unc-25, Glutamic acid decarboxylase, Caenorhabditis elegans

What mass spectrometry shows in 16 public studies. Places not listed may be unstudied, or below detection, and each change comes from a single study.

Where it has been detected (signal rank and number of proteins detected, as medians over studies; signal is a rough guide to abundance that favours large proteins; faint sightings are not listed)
  dauer larva: no. 810 of 3100 (1 study)
  larva: no. 1600 of 3300 (1 study)
  whole organism: no. 2100 of 4500 (3 studies, 1800 to 3000)
  young adult: no. 2500 of 5200 (2 studies, 1600 to 3300)
  whole animal: no. 2500 of 5000 (3 studies, 2200 to 3700)
  whole body: no. 3100 of 5100 (3 studies, 2900 to 3100)

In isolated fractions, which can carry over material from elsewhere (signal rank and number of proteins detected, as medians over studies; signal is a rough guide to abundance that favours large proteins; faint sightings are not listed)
  whole-animal lysate, soluble fraction: no. 600 of 4000 (1 study)

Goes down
  L3 larvae (exiting dauer) vs dauer larvae, in whole daf-2(e1370) mutant Caenorhabditis elegans larvae: 6-fold (n=3)

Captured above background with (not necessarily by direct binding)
  MSTR-1::TurboID pull-down vs wild-type N2 (no TurboID), in streptavidin pull-downs from L4-stage Caenorhabditis elegans worms grown on OP50 with biotin at 25 C: quantified only in MSTR-1 TurboID (n=3)
  DAF-16::TurboID pull-down vs control line pull-down, wild-type background, in streptavidin pull-downs of biotinylated proteins from whole Caenorhabditis elegans animals: quantified only in DAF-16 wild type (n=3)
  DAF-16::TurboID pull-down in daf-2(e1370) vs control line pull-down, in streptavidin pull-downs of biotinylated proteins from whole Caenorhabditis elegans animals: quantified only in DAF-16 daf-2 (n=3)
  UFD-3 TurboID pull-down vs no TurboID control, in streptavidin pull-downs from Caenorhabditis elegans worms: 13-fold (n=3)
  TurboID::NPP-14 pull-down vs TurboID::PIE-1 3'UTR control, in TurboID proximity-labelling pull-downs from adult Caenorhabditis elegans: 4.2-fold (n=3)